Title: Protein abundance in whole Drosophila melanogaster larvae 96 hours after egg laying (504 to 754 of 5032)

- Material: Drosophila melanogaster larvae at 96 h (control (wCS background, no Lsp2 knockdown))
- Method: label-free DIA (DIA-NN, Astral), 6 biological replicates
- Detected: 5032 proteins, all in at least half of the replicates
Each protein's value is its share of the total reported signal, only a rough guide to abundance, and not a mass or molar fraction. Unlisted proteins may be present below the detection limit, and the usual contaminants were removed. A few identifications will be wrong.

gene_name,protein_name,amount (%),found_in
anon-WO0172774.89,"Uncharacterized protein, isoform A",0.033,6/6
Inos,Inositol-3-phosphate synthase,0.032,6/6
XNP,Transcriptional regulator ATRX homolog,0.032,6/6
Dlst,"Dihydrolipoyllysine-residue succinyltransferase component of 2-oxoglutarate dehydrogenase complex, mitochondrial",0.032,6/6
eIF1,Eukaryotic translation initiation factor eIF1,0.032,6/6
zetaCOP,Coatomer subunit zeta,0.032,6/6
Tina-1,Troponin C-akin-1 protein,0.032,6/6
shrb,Charged multivesicular body protein 4,0.032,6/6
Dmel\CG1907,Mitochondrial 2-oxoglutarate/malate carrier protein,0.032,6/6
CG18508,UPF0729 protein CG18508,0.032,6/6
ND-23,NADH dehydrogenase (ubiquinone) 23 kDa subunit,0.032,6/6
CG31063,Uridine diphosphate glucose pyrophosphatase NUDT14,0.032,6/6
SrpRalpha,Signal recognition particle receptor subunit alpha homolog,0.032,6/6
Obp56a,General odorant-binding protein 56a,0.032,6/6
Ns1,Guanine nucleotide-binding protein-like 3 homolog,0.032,6/6
Dmel\CG3609,"Trans-1,2-dihydrobenzene-1,2-diol dehydrogenase",0.032,6/6
GCS2beta,Glucosidase 2 subunit beta,0.032,6/6
AP-1-2beta,AP complex subunit beta,0.032,6/6
RpS5a,Small ribosomal subunit protein uS7A,0.031,6/6
Amph,Amphiphysin,0.031,6/6
Dmel\CG13323,IP04046p,0.031,6/6
GstE9,Glutathione S transferase E9,0.031,6/6
Tsf1,Transferrin,0.031,6/6
Gar1,H/ACA ribonucleoprotein complex subunit 1,0.031,6/6
mgr,Prefoldin subunit 3,0.031,6/6
Dmel\CG3358,Deoxyribonuclease TATDN1,0.031,6/6
IleRS,isoleucine--tRNA ligase,0.031,6/6
Dmel\CG7420,LD20087p,0.031,6/6
Phb2,Prohibitin,0.031,6/6
Stip1,Stress-induced-phosphoprotein 1,0.031,6/6
ND-ACP,"Acyl carrier protein, mitochondrial",0.031,6/6
Dmel\CG44245,"Uncharacterized protein, isoform A",0.031,6/6
zda,peptidylprolyl isomerase,0.031,6/6
CLIP-190,Restin homolog,0.031,6/6
Alat,alanine transaminase,0.03,6/6
alien,COP9 signalosome complex subunit 2,0.03,6/6
Acadvl,"Very long-chain specific acyl-CoA dehydrogenase, mitochondrial",0.03,6/6
Spn28Dc,Serine protease inhibitor 28Dc,0.03,5/6
CHOp24,"CHOp24, isoform A",0.03,6/6
Dmel\CG17734,GEO12665p1,0.03,6/6
Prosalpha3,Proteasome subunit alpha type-4,0.03,6/6
Hsp68,Heat shock protein 68,0.03,6/6
Ugt49B1,UDP-glucuronosyltransferase,0.03,6/6
Dmel\CG3106,GH10201p,0.03,6/6
Rpt6,26S proteasome regulatory subunit 8,0.03,6/6
anon-WO0140519.73,CG7953 protein,0.03,6/6
Alp6,Alkaline phosphatase,0.03,6/6
Nup188,Nucleoporin Nup188,0.03,6/6
Dmel\CG5946,NADH-cytochrome b5 reductase,0.03,6/6
Fit1,Unc-112-related protein,0.03,6/6
GstO2,"Glutathione S transferase O2, isoform B",0.03,6/6
Dmel\CG6908,"Uncharacterized protein, isoform B",0.029,6/6
Sar1,small monomeric GTPase,0.029,6/6
shi,dynamin GTPase,0.029,6/6
Lam,Lamin Dm0,0.029,6/6
epsilonCOP,Coatomer subunit epsilon,0.029,6/6
kcc,"Kazachoc, isoform F",0.029,6/6
Rpt3,26S proteasome regulatory complex subunit p48A,0.029,6/6
PPO1,tyrosinase,0.029,6/6
AspRS-m,"Aspartyl-tRNA synthetase, mitochondrial, isoform D",0.029,6/6
AIMP1,AaRS-interacting multifunctional protein 1,0.029,6/6
Cpr,NADPH--cytochrome P450 reductase,0.029,6/6
Rap1,Ras-related protein Rap1,0.029,6/6
38C.55,Lysosomal Pro-X carboxypeptidase,0.029,6/6
CG8306,Putative fatty acyl-CoA reductase CG8306,0.029,6/6
Gasp,"Gasp, isoform A",0.029,6/6
Dmel\CG11975,WD repeat domain phosphoinositide-interacting protein 3,0.029,6/6
pug,"C-1-tetrahydrofolate synthase, cytoplasmic",0.029,6/6
CG5839,Aminopeptidase,0.029,6/6
Hsp110,"Hsc70Cb, isoform G",0.028,6/6
Dmel\CG7675,GH26851p,0.028,6/6
Irc,GH11385p,0.028,6/6
Rpn11,26S proteasome non-ATPase regulatory subunit 14,0.028,6/6
Spase22-23,Signal peptidase complex subunit 3,0.028,6/6
Gclm,GCS light chain,0.028,6/6
Dmel\CG5174,"Uncharacterized protein, isoform M",0.028,6/6
Dmel\CG7966,Methanethiol oxidase,0.028,6/6
Lsd-1,Lipid storage droplets surface-binding protein 1,0.028,6/6
obst-A,LD43683p,0.028,6/6
Oat,"Ornithine aminotransferase, mitochondrial",0.028,6/6
Neurochondrin,Neurochondrin homolog,0.028,6/6
P5CS,Delta-1-pyrroline-5-carboxylate synthase,0.028,6/6
Mgstl,glutathione transferase,0.028,6/6
CG17931,Putative SERF-like protein,0.028,6/6
Jon66Ci,Jonah 66Ci,0.028,6/6
Prosbeta4,Proteasome subunit beta,0.028,6/6
Men-b,Malic enzyme,0.028,6/6
bnb,Protein bangles and beads,0.028,6/6
His2A,Histone H2A,0.028,6/6
CadN,Neural-cadherin,0.027,6/6
D2hgdh,"D-2-hydroxyglutarate dehydrogenase, mitochondrial",0.027,6/6
Sardh,Sarcosine dehydrogenase,0.027,6/6
eIF3b,Eukaryotic translation initiation factor 3 subunit B,0.027,6/6
Adss,Adenylosuccinate synthetase,0.027,6/6
Dmel\CG1416,LD43819p,0.027,6/6
ND-15,GH23780p,0.027,6/6
Idgf6,Imaginal disk growth factor 6,0.027,6/6
Zasp52,PDZ and LIM domain protein Zasp,0.027,6/6
PKD,Serine/threonine-protein kinase,0.027,6/6
mod,DNA-binding protein modulo,0.027,6/6
l(1)G0320,Translocon-associated protein subunit alpha,0.027,6/6
Cyp6a2,Cytochrome P450 6a2,0.027,6/6
CG10977,"Uncharacterized protein, isoform F",0.027,6/6
March5,E3 ubiquitin-protein ligase MARCHF5,0.027,5/6
ATPsyndelta,"ATP synthase, delta subunit, isoform A",0.027,6/6
flr,Actin-interacting protein 1,0.027,6/6
ThrRS,threonine--tRNA ligase,0.027,6/6
ND-B14.5A,NADH dehydrogenase [ubiquinone] 1 alpha subcomplex subunit 7,0.027,6/6
Alp5,Alkaline phosphatase,0.027,6/6
AlaRS,"Alanine--tRNA ligase, cytoplasmic",0.027,6/6
RpL23,Large ribosomal subunit protein uL14,0.027,6/6
Clc,Clathrin light chain,0.027,6/6
fax,Failed axon connections,0.027,6/6
bai,Transmembrane emp24 domain-containing protein bai,0.027,6/6
Dcp-1,Caspase-1,0.027,6/6
Rfk,Putative riboflavin kinase,0.027,6/6
Phk-3,GEO07322p1,0.027,6/6
Lcp3,Larval cuticle protein 3,0.027,6/6
eIF3h,Eukaryotic translation initiation factor 3 subunit H,0.027,6/6
Uba1,E1 ubiquitin-activating enzyme,0.027,6/6
Tps1,BcDNA.GH08860,0.026,6/6
Hrb98DE,Heterogeneous nuclear ribonucleoprotein A1,0.026,6/6
CCT4,T-complex protein 1 subunit delta,0.026,6/6
Dmel\CG8773,Aminopeptidase,0.026,6/6
ND-B22,NADH dehydrogenase [ubiquinone] 1 beta subcomplex subunit 9,0.026,6/6
CG1354,Obg-like ATPase 1,0.026,6/6
CG45076,Uncharacterized protein CG45076,0.026,6/6
Tao,Serine/threonine-protein kinase Tao,0.026,6/6
Cbs,Cystathionine beta-synthase,0.026,6/6
CG13621,BolA-like protein DDB_G0274169,0.026,6/6
UQCR-Q,Cytochrome b-c1 complex subunit 8,0.026,6/6
Ref1,LD24793p,0.026,6/6
ND-ASHI,"NADH dehydrogenase [ubiquinone] 1 beta subcomplex subunit 8, mitochondrial",0.026,6/6
Gbeta13F,Guanine nucleotide-binding protein subunit beta-1,0.026,6/6
eIF3k,Eukaryotic translation initiation factor 3 subunit K,0.025,6/6
Sec23,Protein transport protein SEC23,0.025,6/6
Galphaq,G protein alpha q subunit,0.025,6/6
Hpd,4-hydroxyphenylpyruvate dioxygenase,0.025,6/6
Prat2,Amidophosphoribosyltransferase,0.025,6/6
GstS1,Glutathione S-transferase S1,0.025,6/6
Acbp7,LD25952p,0.025,6/6
Kr-h2,Krueppel homolog 2,0.025,6/6
Hmu,Adipocyte plasma membrane-associated protein Hemomucin,0.025,6/6
RpL7A,Large ribosomal subunit protein eL8,0.025,6/6
Lrpprc2,EG:BACN32G11.3 protein,0.025,6/6
eRF3,Eukaryotic peptide chain release factor GTP-binding subunit,0.025,6/6
P5CDh1,Multifunctional fusion protein,0.025,6/6
Hsc70-1,Heat shock 70 kDa protein cognate 1,0.025,6/6
UQCR-11,Cytochrome b-c1 complex subunit 6,0.025,6/6
Dmel\CG11980,"Uncharacterized protein, isoform B",0.025,6/6
eIF2gamma,Eukaryotic translation initiation factor 2 subunit 3,0.025,6/6
ClC-c,Chloride channel protein,0.025,6/6
Dmel\CG1236,Glyoxylate reductase/hydroxypyruvate reductase,0.024,6/6
Dmel\CG31974,AT24407p,0.024,6/6
Strn-Mlck,"Stretchin-Mlck, isoform U",0.024,6/6
fiz,"Fezzik, isoform A",0.024,6/6
Dci,Dodecenoyl-CoA delta-isomerase,0.024,6/6
Acsx1L,Luciferin 4-monooxygenase,0.024,6/6
CG5364,Dolichyl-diphosphooligosaccharide--protein glycosyltransferase subunit 1,0.024,6/6
Ance,Angiotensin-converting enzyme,0.024,6/6
Dmel\CG3808,tRNA (uracil(54)-C(5))-methyltransferase,0.024,6/6
Dmel\CG17271,"Uncharacterized protein, isoform A",0.024,6/6
scf,Reticulocalbin-3,0.024,6/6
eEF1beta,Probable elongation factor 1-beta,0.024,6/6
GstD2,Glutathione S-transferase D2,0.024,6/6
Tsp5D,Tetraspanin,0.024,6/6
RpL22,Large ribosomal subunit protein eL22,0.024,6/6
Aldh7A1,aldehyde dehydrogenase (NAD(+)),0.024,6/6
ALiX,ALG-2 interacting protein X,0.024,6/6
Dmel\CG1674,"Uncharacterized protein, isoform L",0.024,6/6
Srlp,LP03547p,0.024,6/6
kst,"Karst, isoform E",0.024,6/6
Chc,Clathrin heavy chain,0.024,6/6
cora,Protein 4.1 homolog,0.024,6/6
BG:DS00941.11,GH07914p,0.024,6/6
Rpn5,GH11341p,0.024,6/6
Rpn2,26S proteasome non-ATPase regulatory subunit 1,0.024,6/6
Dmel\CG1440,Bleomycin hydrolase,0.024,6/6
eIF3g1,Eukaryotic translation initiation factor 3 subunit G-1,0.024,6/6
CT27394,GEO08256p1,0.024,6/6
Fib,rRNA 2'-O-methyltransferase fibrillarin,0.024,6/6
Grp170,Hypoxia up-regulated protein 1,0.024,6/6
Rpt5,26S proteasome regulatory complex subunit p50,0.023,6/6
Dhc64C,"Dynein heavy chain, cytoplasmic",0.023,6/6
Dmel\CG2065,NADP-retinol dehydrogenase,0.023,6/6
Dmel\CG8545,LD11307p,0.023,6/6
CCT6,T-complex protein 1 subunit zeta,0.023,6/6
Dmel\CG3999,Glycine cleavage system P protein,0.023,6/6
Rm62,ATP-dependent RNA helicase p62,0.023,6/6
Rdh1,NADP-retinol dehydrogenase,0.023,6/6
cathD,Cathepsin D,0.023,6/6
Gip,Putative hydroxypyruvate isomerase,0.023,6/6
Prp39,Pre-mRNA-processing factor 39,0.023,6/6
CG32795,Transmembrane protein 120 homolog,0.023,6/6
Dmel\CG1648,"Uncharacterized protein, isoform B",0.023,6/6
Spp,SD07518p,0.023,6/6
alphaCOP,Coatomer subunit alpha,0.023,6/6
Srp54k,Signal recognition particle 54 kDa protein,0.023,6/6
TppII,Tripeptidyl-peptidase 2,0.023,6/6
cass,Apoptosis inhibitor 5 homolog,0.023,6/6
Rpn13,Proteasomal ubiquitin receptor ADRM1 homolog,0.023,6/6
ics,"Icarus, isoform A",0.023,6/6
Dad1,Dolichyl-diphosphooligosaccharide--protein glycosyltransferase subunit DAD1,0.023,6/6
Rpn7,26S proteasome non-ATPase regulatory subunit 6,0.023,6/6
eIF3i,Eukaryotic translation initiation factor 3 subunit I,0.023,6/6
Sec8,Exocyst complex component 4,0.023,6/6
axo,Axotactin,0.023,6/6
Akap200,"A kinase anchor protein 200, isoform D",0.023,6/6
Dmel\CG8547,"Uncharacterized protein, isoform C",0.023,6/6
Gpo1,Glycerol-3-phosphate dehydrogenase,0.023,6/6
Pax,Transforming growth factor beta-1-induced transcript 1 protein,0.023,6/6
GlnRS,Probable glutamine--tRNA ligase,0.023,6/6
und,Methionine aminopeptidase 2,0.023,6/6
Fkbp59,FK506-binding protein 59,0.023,6/6
Taldo,Probable transaldolase,0.023,6/6
AsnRS,"Asparagine--tRNA ligase, cytoplasmic",0.023,6/6
Mecr,"Enoyl-[acyl-carrier-protein] reductase, mitochondrial",0.023,6/6
CG30022;CG30023,"Persulfide dioxygenase ETHE1, mitochondrial",0.023,6/6
Bhmt,Betaine-homocysteine S-methyltransferase,0.023,6/6
ps,RNA-binding protein Pasilla,0.023,6/6
Rad23,UV excision repair protein RAD23,0.022,6/6
Prosalpha1,Proteasome subunit alpha type-6,0.022,6/6
Sec63,RE14391p,0.022,6/6
Etf-QO,Electron transfer flavoprotein-ubiquinone oxidoreductase,0.022,6/6
Rpn10,26S proteasome non-ATPase regulatory subunit 4,0.022,6/6
me31B,ATP-dependent RNA helicase me31b,0.022,6/6
Gat,Transporter,0.022,6/6
Gnmt,Glycine N-methyltransferase,0.022,6/6
Pus7,Pseudouridylate synthase 7 homolog,0.022,6/6
rho-4,Rhomboid-4,0.022,6/6
Droj2,"DnaJ-like-2, isoform A",0.022,6/6
Mtap,S-methyl-5'-thioadenosine phosphorylase,0.022,6/6
CCT8,T-complex protein 1 subunit theta,0.022,6/6
Tsp29Fa,Tetraspanin,0.022,6/6
GstT1,Glutathione S transferase T1,0.022,6/6
Tig,Tiggrin,0.022,6/6
Karybeta3,FI07923p,0.022,6/6
dj-1beta,Protein dj-1beta,0.022,6/6
Hn,Protein henna,0.021,6/6
Ugt37A2,UDP-glycosyltransferase family 37 member A2,0.021,6/6
Cyp6w1,Probable cytochrome P450 6w1,0.021,6/6
sel,Protein seele,0.021,6/6
Nsun2,tRNA (cytosine(34)-C(5))-methyltransferase,0.021,6/6
Ugt37B1,RE52038p,0.021,6/6
CG13096,Ribosomal L1 domain-containing protein CG13096,0.021,6/6
Ubr3,E3 ubiquitin-protein ligase Ubr3,0.021,6/6
RpL9,Large ribosomal subunit protein uL6,0.021,6/6
Dmel\CG8067,"Arginine-hydroxylase NDUFAF5, mitochondrial",0.021,6/6
MFS3,Major facilitator superfamily transporter 3,0.021,6/6
wdp,Protein windpipe,0.021,6/6
Rpn6,26S proteasome non-ATPase regulatory subunit 11,0.021,6/6